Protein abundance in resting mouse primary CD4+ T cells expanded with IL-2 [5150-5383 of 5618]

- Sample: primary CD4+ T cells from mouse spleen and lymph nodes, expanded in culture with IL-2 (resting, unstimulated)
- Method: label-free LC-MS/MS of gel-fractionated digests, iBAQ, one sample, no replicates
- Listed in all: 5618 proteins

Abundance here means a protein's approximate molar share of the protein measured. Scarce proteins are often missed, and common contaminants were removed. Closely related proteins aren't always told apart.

Putative RNA-binding protein 15B (Rbm15b) [Q6PHZ5]: 1.3 ppm; Acetyl-CoA carboxylase 2 (Acacb) [E9Q4Z2]: 1.3 ppm; SLAIN motif-containing protein 2 (Slain2) [Q8CI08]: 1.3 ppm; Forkhead box protein K2 (Foxk2) [Q3UCQ1]: 1.3 ppm; TNF receptor-associated factor 5 (Traf5) [P70191]: 1.3 ppm; tRNA methyltransferase 10 homolog C (Trmt10c) [Q3UFY8]: 1.3 ppm; Vacuolar protein sorting-associated protein 41 homolog (Vps41) [Q5KU39]: 1.3 ppm; E3 ubiquitin-protein ligase ZFP91 (Zfp91) [Q62511]: 1.3 ppm; Dehydrogenase/reductase SDR family member 13 (Dhrs13) [Q5SS80]: 1.3 ppm; Centrosome-associated protein 350 (Cep350) [E9Q309]: 1.3 ppm; E3 ubiquitin-protein ligase Jade-2 (Jade2) [Q6ZQF7]: 1.3 ppm; Erbin (Erbin) [Q80TH2]: 1.3 ppm; O-phosphoseryl-tRNA(Sec) selenium transferase (Sepsecs) [Q6P6M7]: 1.3 ppm; KICSTOR complex protein SZT2 (Szt2) [A2A9C3]: 1.3 ppm; Myocardin-related transcription factor A (Mrtfa) [Q8K4J6]: 1.3 ppm; Arylsulfatase B (Arsb) [P50429]: 1.3 ppm; AT-rich interactive domain-containing protein 5A (Arid5a) [Q3U108]: 1.3 ppm; CRK SH3-binding GNRP (Rapgef1) [Q91ZZ2]: 1.3 ppm; Corepressor interacting with RBPJ 1 (Cir1) [Q9DA19]: 1.3 ppm; TNF receptor-associated factor 1 (Traf1) [P39428]: 1.3 ppm; Ectopic P granules protein 5 homolog (Epg5) [Q80TA9]: 1.3 ppm; Kinase suppressor of Ras 1 (Ksr1) [Q61097]: 1.3 ppm; Telomerase protein component 1 (Tep1) [P97499]: 1.3 ppm; Histone-lysine N-methyltransferase SETD1B (Setd1b) [Q8CFT2]: 1.3 ppm; Dymeclin (Dym) [Q8CHY3]: 1.3 ppm; Lysosomal acid lipase/cholesteryl ester hydrolase (Lipa) [Q9Z0M5]: 1.3 ppm; ERO1-like protein beta (Ero1b) [Q8R2E9]: 1.3 ppm; Centromere protein O (Cenpo) [Q8K015]: 1.3 ppm.
Histone H2B type 2-B (H2bc18) [Q64525]: 1.3 ppm; Protein phosphatase 1D (Ppm1d) [Q9QZ67]: 1.3 ppm; Cytochrome c oxidase assembly protein COX11, mitochondrial (Cox11) [Q6P8I6]: 1.3 ppm; Sphingosine 1-phosphate receptor 4 (S1pr4) [Q9Z0L1]: 1.2 ppm; Hdc homolog, cell cycle regulator (Heca) [Q3V1N5]: 1.2 ppm; Mitogen-activated protein kinase kinase kinase 2 (Map3k2) [Q61083]: 1.2 ppm; Major facilitator superfamily domain-containing protein 6 (Mfsd6) [Q8CBH5]: 1.2 ppm; Lipid scramblase CLPTM1L (Clptm1l) [Q8BXA5]: 1.2 ppm; Dual specificity protein phosphatase 19 (Dusp19) [Q8K4T5]: 1.2 ppm; Transducin-like enhancer protein 4 (Tle4/Tle1) [Q62441]: 1.2 ppm; Nesprin-1 (Syne1) [Q6ZWR6]: 1.2 ppm; Ribonuclease H1 (Rnaseh1) [O70338]: 1.2 ppm; Ankyrin repeat and SAM domain-containing protein 1A (Anks1a) [P59672]: 1.2 ppm; Chromobox protein homolog 8 (Cbx8) [Q9QXV1]: 1.2 ppm; Leukocyte elastase inhibitor A (Serpinb1a) [Q9D154]: 1.2 ppm; Muskelin (Mkln1) [O89050]: 1.2 ppm; Cytochrome P450 20A1 (Cyp20a1) [Q8BKE6]: 1.2 ppm; Synaptosomal-associated protein 47 (Snap47) [Q8R570]: 1.2 ppm; Steryl-sulfatase (Sts) [P50427]: 1.2 ppm; Protein-lysine N-methyltransferase EEF2KMT (Eef2kmt) [Q3UZW7]: 1.2 ppm; Splicing factor ESS-2 homolog (Ess2) [O70279]: 1.2 ppm; Broad substrate specificity ATP-binding cassette transporter ABCG2 (Abcg2) [Q7TMS5]: 1.2 ppm; Succinate dehydrogenase assembly factor 2, mitochondrial (Sdhaf2) [Q8C6I2]: 1.2 ppm; Ribosome biogenesis protein NOP53 (Nop53) [Q8BK35]: 1.2 ppm; Mitochondrial inner membrane m-AAA protease component AFG3L1 (Afg3l1) [Q920A7]: 1.2 ppm; Zinc finger CCCH-type antiviral protein 1-like (Zc3hav1l) [Q8BFR1]: 1.2 ppm; Protein Smaug homolog 2 (Samd4b) [Q80XS6]: 1.2 ppm; ATP-binding cassette sub-family D member 3 (Abcd3) [P55096]: 1.2 ppm.
Protein FAM76A (Fam76a) [Q922G2]: 1.2 ppm; Signal transducing adapter molecule 1 (Stam) [P70297]: 1.2 ppm; Protein BANP (Banp) [Q8VBU8]: 1.2 ppm; POZ (BTB) and AT hook-containing zinc finger 1 (Patz1) [Q5NBY9]: 1.2 ppm; Rho GTPase-activating protein 12 (Arhgap12) [Q8C0D4]: 1.2 ppm; PDZ domain-containing protein 8 (Pdzd8) [B9EJ80]: 1.2 ppm; Zinc finger protein 217 (Zfp217) [Q3U0X6]: 1.2 ppm; Trafficking protein particle complex subunit 14 (Trappc14) [Q3UTZ3]: 1.2 ppm; Zinc finger protein 219 (Znf219) [Q6IQX8]: 1.2 ppm; Protein kinase C iota type (Prkci) [Q62074]: 1.2 ppm; Protein furry homolog (Fry) [E9Q8I9]: 1.1 ppm; Centromere protein Q (Cenpq) [Q9CPQ5]: 1.1 ppm; E3 ubiquitin-protein ligase TRIM32 (Trim32) [Q8CH72]: 1.1 ppm; ATP-dependent DNA helicase Q5 (Recql5) [Q8VID5]: 1.1 ppm; Mitofusin-2 (Mfn2) [Q80U63]: 1.1 ppm; NAD-dependent protein deacylase sirtuin-5, mitochondrial (Sirt5) [Q8K2C6]: 1.1 ppm; Ankyrin repeat domain 50 (Ankrd50) [F7BE84]: 1.1 ppm; Protein ECT2 (Ect2) [Q07139]: 1.1 ppm; Coiled-coil domain-containing protein 137 (Ccdc137) [Q8R0K4]: 1.1 ppm; MAP/microtubule affinity-regulating kinase 3 (Mark3/Mark1) [Q03141]: 1.1 ppm; Centrobin (Cntrob) [Q8CB62]: 1.1 ppm; Coiled-coil domain-containing protein 90B, mitochondrial (Ccdc90b) [Q8C3X2]: 1.1 ppm; Zinc finger and BTB domain-containing protein 1 (Zbtb1) [Q91VL9]: 1.1 ppm; Proton-coupled zinc antiporter SLC30A5 (Slc30a5) [Q8R4H9]: 1.1 ppm; Tripartite motif-containing protein 16 (Trim16) [Q99PP9]: 1.1 ppm; Ankyrin repeat and IBR domain-containing protein 1 (Ankib1) [Q6ZPS6]: 1.1 ppm; Phosphatidylinositol-3,5-bisphosphate 3-phosphatase MTMR2 (Mtmr2) [Q9Z2D1]: 1.1 ppm; AMMECR1-like protein (Ammecr1l/Ammecr1) [Q8JZZ6]: 1.1 ppm.
Rab5 GDP/GTP exchange factor (Rabgef1) [Q9JM13]: 1.1 ppm; Carbohydrate deacetylase (Ydjc) [Q14BV6]: 1.1 ppm; Methylmalonate-semialdehyde/malonate-semialdehyde dehydrogenase [acylating], mitochondrial (Aldh6a1) [Q9EQ20]: 1.1 ppm; Vesicle transport protein USE1 (Use1) [Q9CQ56]: 1.1 ppm; Adrenocortical dysplasia protein (Acd) [Q5EE38]: 1.1 ppm; Isobutyryl-CoA dehydrogenase, mitochondrial (Acad8) [Q9D7B6]: 1.1 ppm; cAMP-dependent protein kinase type II-beta regulatory subunit (Prkar2b) [P31324]: 1.1 ppm; Single stranded DNA binding protein 4 (Ssbp4) [Q3U4B1]: 1.1 ppm; Testis-expressed protein 264 homolog (Tex264) [E9Q137]: 1 ppm; Roquin-1 (Rc3h1) [Q4VGL6]: 1 ppm; Arginine-glutamic acid dipeptide repeats protein (Rere) [Q80TZ9]: 1 ppm; dCTP pyrophosphatase 1 (Dctpp1) [Q9QY93]: 1 ppm; PR domain zinc finger protein 2 (Prdm2) [A2A7B5]: 1 ppm; Phagosome assembly factor 1 (Phaf1) [Q922R1]: 1 ppm; PC-esterase domain-containing protein 1B (Pced1b) [Q8BGX1]: 1 ppm; Nondiscriminating glutamyl-tRNA synthetase EARS2, mitochondrial (Ears2) [Q9CXJ1]: 1 ppm; Interferon regulatory factor 9 (Irf9) [Q61179]: 1 ppm; Inner nuclear membrane protein Man1 (Lemd3) [Q9WU40]: 1 ppm; Zinc finger CCHC domain-containing protein 9 (Zcchc9) [Q8R1J3]: 1 ppm; Monoacylglycerol lipase ABHD2 (Abhd2) [Q9QXM0]: 1 ppm; Activator of 90 kDa heat shock protein ATPase homolog 2 (Ahsa2) [Q8N9S3]: 1 ppm; Cordon-bleu protein-like 1 (Cobll1) [Q3UMF0]: 1 ppm; Ubiquitin carboxyl-terminal hydrolase 22 (Usp22) [Q5DU02]: 1 ppm; C-Maf-inducing protein (Cmip) [Q9D486]: 1 ppm; F-box only protein 4 (Fbxo4) [Q8CHQ0]: 1 ppm; Ubiquitin-conjugating enzyme E2 J2 (Ube2j2) [Q6P073]: 1 ppm; Zinc finger protein 609 (Znf609) [Q8BZ47]: 1 ppm; CUE domain-containing protein 2 (Cuedc2) [Q9CXX9]: 1 ppm.
Nucleoredoxin (Nxn) [P97346]: 1 ppm; Metal-response element-binding transcription factor 2 (Mtf2) [Q02395]: 0.99 ppm; Centromere protein U (Cenpu) [Q8C4M7]: 0.99 ppm; Transcription initiation factor TFIID subunit 7 (Taf7) [Q9R1C0]: 0.99 ppm; Protein Niban 2 (Niban2) [Q8R1F1]: 0.98 ppm; Non-receptor tyrosine-protein kinase TYK2 (Tyk2) [Q9R117]: 0.98 ppm; Ubinuclein-1 (Ubn1) [Q4G0F8]: 0.98 ppm; Unconventional myosin-VI (Myo6) [Q64331]: 0.97 ppm; Phospholipid-transporting ATPase 11C (Atp11c) [Q9QZW0]: 0.97 ppm; Protein phosphatase 1 regulatory subunit 12C (Ppp1r12c) [Q3UMT1]: 0.97 ppm; TRAF-type zinc finger domain-containing protein 1 (Trafd1) [Q3UDK1]: 0.96 ppm; Src kinase-associated phosphoprotein 2 (Skap2) [Q3UND0]: 0.96 ppm; Transcription factor IIIB 90 kDa subunit (Brf1) [Q8CFK2]: 0.96 ppm; Complex I assembly factor TIMMDC1, mitochondrial (Timmdc1) [Q8BUY5]: 0.96 ppm; Inter-alpha-trypsin inhibitor heavy chain H5 (Itih5) [Q8BJD1]: 0.96 ppm; Ubiquitin-conjugating enzyme E2 J1 (Ube2j1) [Q9JJZ4]: 0.95 ppm; Coiled-coil domain-containing protein 97 (Ccdc97) [Q9DBT3]: 0.95 ppm; CDP-diacylglycerol--glycerol-3-phosphate 3-phosphatidyltransferase, mitochondrial (Pgs1) [Q8BHF7]: 0.95 ppm; Centrosomal protein of 135 kDa (Cep135) [Q6P5D4]: 0.95 ppm; Histone-lysine N-methyltransferase 2C (Kmt2c) [Q8BRH4]: 0.94 ppm; 5-phosphohydroxy-L-lysine phospho-lyase (Phykpl) [Q8R1K4]: 0.94 ppm; NF-kappa-B inhibitor delta (Nfkbid) [Q2TB02]: 0.94 ppm; H-2 class II histocompatibility antigen, A-U alpha chain (H2-Aa) [P14438]: 0.93 ppm; E3 ubiquitin-protein ligase AMFR (Amfr) [Q9R049]: 0.92 ppm; Schlafen family member 5 (Slfn5) [Q8CBA2]: 0.92 ppm; Histone-lysine N-methyltransferase 2A (Kmt2a) [P55200]: 0.92 ppm; RecQ-mediated genome instability protein 1 (Rmi1) [Q9D4G9]: 0.92 ppm; DENN domain-containing protein 1B (Dennd1b) [Q3U1T9]: 0.92 ppm.
Ensconsin (Map7) [O88735]: 0.92 ppm; Heparanase (Hpse) [Q6YGZ1]: 0.91 ppm; DENN domain-containing protein 11 (Dennd11) [Q3UHG7]: 0.91 ppm; Regulatory factor X-associated protein (Rfxap) [Q8VCG9]: 0.91 ppm; Protein YIPF3 (Yipf3) [Q3UDR8]: 0.9 ppm; Filamin A-interacting protein 1-like (Filip1l) [Q6P6L0]: 0.9 ppm; Transcription factor Gibbin (Ahdc1) [Q6PAL7]: 0.9 ppm; Testis-specific Y-encoded-like protein 1 (Tspyl1) [O88852]: 0.9 ppm; E3 ubiquitin-protein ligase XIAP (Xiap) [Q60989]: 0.9 ppm; Transcription factor HIVEP2 (Hivep2) [Q3UHF7]: 0.9 ppm; Protein ILRUN (Ilrun) [Q3TT38]: 0.89 ppm; Endoribonuclease ZC3H12A (Zc3h12a) [Q5D1E7]: 0.89 ppm; Mechanosensitive cation channel TMEM63A (Tmem63a) [Q91YT8]: 0.89 ppm; Ninein (Nin) [Q61043]: 0.89 ppm; Mitogen-activated protein kinase 11 (Mapk11) [Q9WUI1]: 0.88 ppm; rRNA N(6)-adenosine-methyltransferase ZCCHC4 (Zcchc4) [Q8BKW4]: 0.88 ppm; Protection of telomeres protein 1 (Pot1) [Q91WC1]: 0.88 ppm; Little elongation complex subunit 1 (Ice1) [E9Q286]: 0.88 ppm; Poly(A) polymerase gamma (Papolg) [Q6PCL9]: 0.88 ppm; EH domain-binding protein 1-like protein 1 (Ehbp1l1) [Q99MS7]: 0.87 ppm; Cell division cycle-associated protein 3 (Cdca3) [Q99M54]: 0.87 ppm; Probable proline--tRNA ligase, mitochondrial (Pars2) [Q8CFI5]: 0.87 ppm; Bifunctional 3'-5' exonuclease/ATP-dependent helicase WRN (Wrn) [O09053]: 0.86 ppm; Ubiquitin-conjugating enzyme E2 variant 3 (Uevld) [Q3U1V6]: 0.86 ppm; Desmoplakin (Dsp) [E9Q557]: 0.86 ppm; Ras association (RalGDS/AF-6) and pleckstrin homology domains 1 (Raph1) [F2Z3U3]: 0.85 ppm; Protein NPAT (Npat) [Q8BMA5]: 0.84 ppm; Golgi integral membrane protein 4 (Golim4) [Q8BXA1]: 0.84 ppm.
RE1-silencing transcription factor (Rest) [Q8VIG1]: 0.84 ppm; Tripartite motif-containing protein 30A (Trim30a) [P15533]: 0.84 ppm; Zinc finger MYND domain-containing protein 11 (Zmynd11) [Q8R5C8]: 0.84 ppm; Sterol O-acyltransferase 1 (Soat1) [Q61263]: 0.84 ppm; Antiviral innate immune response effector IFIT1 (Ifit1) [Q64282]: 0.83 ppm; Acyl-CoA dehydrogenase family member 11 (Acad11) [Q80XL6]: 0.83 ppm; Suppressor of cytokine signaling 6 (Socs6) [Q9JLY0]: 0.83 ppm; Dystonin (Dst) [Q91ZU6]: 0.82 ppm; Importin-13 (Ipo13) [Q8K0C1]: 0.82 ppm; Ligand dependent nuclear receptor corepressor (Lcor) [F6RGI3]: 0.81 ppm; Aprataxin and PNK-like factor (Aplf) [Q9D842]: 0.81 ppm; Zinc finger protein 335 (Znf335) [A2A5K6]: 0.81 ppm; Ras and Rab interactor-like protein (Rinl) [Q80UW3]: 0.8 ppm; Outer kinetochore KNL1 complex subunit KNL1 (Knl1) [Q66JQ7]: 0.8 ppm; Death-associated protein kinase 3 (Dapk3) [O54784]: 0.8 ppm; Histone deacetylase 5 (Hdac5) [Q9Z2V6]: 0.8 ppm; Protein SHQ1 homolog (Shq1) [Q7TMX5]: 0.8 ppm; Zinc finger TRAF-type-containing protein 1 (Zftraf1) [P0DW87]: 0.8 ppm; FAST kinase domain-containing protein 2, mitochondrial (Fastkd2) [Q922E6]: 0.8 ppm; Lysine-specific demethylase 2B (Kdm2b) [Q6P1G2]: 0.79 ppm; 2-(3-amino-3-carboxypropyl)histidine synthase subunit 1 (Dph1) [Q5NCQ5]: 0.79 ppm; Protein arginine N-methyltransferase 6 (Prmt6) [Q6NZB1]: 0.78 ppm; Nuclear factor interleukin-3-regulated protein (Nfil3) [O08750]: 0.78 ppm; Spindle and centriole-associated protein 1 (Spice1) [Q8C804]: 0.78 ppm; RNA-binding protein 34 (Rbm34) [Q8C5L7]: 0.78 ppm; Solute carrier family 15 member 4 (Slc15a4) [Q91W98]: 0.77 ppm; Interferon-related developmental regulator 1 (Ifrd1) [P19182]: 0.77 ppm; NGFI-A-binding protein 1 (Nab1) [Q61122]: 0.77 ppm.
Kinesin-like protein KIF1B (Kif1b) [Q60575]: 0.77 ppm; Multifunctional procollagen lysine hydroxylase and glycosyltransferase LH3 (Plod3) [Q9R0E1]: 0.77 ppm; Solute carrier family 38 member 10 (Slc38a10) [Q5I012]: 0.77 ppm; Lethal(3)malignant brain tumor-like protein 3 (L3mbtl3) [Q8BLB7]: 0.77 ppm; ATP-dependent DNA helicase Q4 (Recql4) [Q75NR7]: 0.77 ppm; Exocyst complex component 6B (Exoc6b) [A6H5Z3]: 0.76 ppm; Ubiquitin carboxyl-terminal hydrolase MINDY-2 (Mindy2) [Q6PDI6]: 0.76 ppm; Heat shock 70 kDa protein 1-like (Hspa1l) [P16627]: 0.76 ppm; Muscleblind-like protein 2 (Mbnl2) [Q8C181]: 0.76 ppm; Zinc finger, MYM domain containing 1 (Zmym1) [A2A7T8]: 0.75 ppm; BRD4-interacting chromatin-remodeling complex-associated protein-like (Bicral) [Q8CHH5]: 0.75 ppm; Cysteine sulfinic acid decarboxylase (Csad) [Q9DBE0]: 0.75 ppm; Triacylglycerol hydrolase DDHD2 (Ddhd2) [Q80Y98]: 0.75 ppm; Threonine--tRNA ligase 2, cytoplasmic (Tars3) [Q8BLY2]: 0.75 ppm; Phosducin-like protein (Pdcl) [Q9DBX2]: 0.75 ppm; Kelch-like protein 9 (Klhl9) [Q6ZPT1]: 0.74 ppm; Centrosomal protein of 131 kDa (Cep131) [Q62036]: 0.74 ppm; Glycogen debranching enzyme (Agl) [A0A0G2JGI9]: 0.74 ppm; Lysine-specific demethylase 6B (Kdm6b) [Q5NCY0]: 0.73 ppm; H(+)/Cl(-) exchange transporter 7 (Clcn7) [O70496]: 0.73 ppm; DDB1- and CUL4-associated factor 11 (Dcaf11) [Q91VU6]: 0.73 ppm; Dynein, axonemal, heavy chain 6 (Dnah6) [E9Q3H7]: 0.73 ppm; Probable cysteine--tRNA ligase, mitochondrial (Cars2) [Q8BYM8]: 0.73 ppm; E3 ubiquitin-protein ligase RLIM (Rlim) [Q9WTV7]: 0.73 ppm; Thioredoxin domain-containing protein 15 (Txndc15) [Q6P6J9]: 0.73 ppm; Centrosomal protein 43 (Cep43) [Q66JX5]: 0.72 ppm; Molybdenum cofactor biosynthesis protein 1 (Mocs1) [Q5RKZ7]: 0.72 ppm; OTU domain-containing protein 7B (Otud7b) [B2RUR8]: 0.72 ppm.
Ubiquitin carboxyl-terminal hydrolase 28 (Usp28) [Q5I043]: 0.71 ppm; Myotubularin (Mtm1) [Q9Z2C5]: 0.71 ppm; PHD finger protein 12 (Phf12) [Q5SPL2]: 0.71 ppm; Sarcolemmal membrane-associated protein (Slmap) [Q3URD3]: 0.71 ppm; Kelch-like protein 6 (Klhl6) [Q6V595]: 0.71 ppm; Mitochondrial import inner membrane translocase subunit Tim10 B (Timm10b) [Q9WV96]: 0.71 ppm; E3 ubiquitin-protein ligase RNF169 (Rnf169) [E9Q7F2]: 0.71 ppm; Hexokinase HKDC1 (Hkdc1) [Q91W97]: 0.71 ppm; Tripartite motif-containing protein 59 (Trim59) [Q922Y2]: 0.7 ppm; Centromere protein F (Cenpf) [E9Q3P4]: 0.7 ppm.